Aifm1 (Apoptosis-inducing factor 1 mitochondrial isoform X1), Mesocricetus auratus

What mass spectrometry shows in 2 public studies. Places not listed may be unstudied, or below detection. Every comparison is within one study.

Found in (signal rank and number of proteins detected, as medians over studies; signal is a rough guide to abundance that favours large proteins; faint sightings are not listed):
BHK-21 cells; no. 520 of 7000 (1 study)
inferior colliculus; no. 850 of 5000 (1 study)

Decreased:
4 °C cold exposure vs 37 °C [hamster BHK-21 fibroblast cells]: 1.5× (n=4)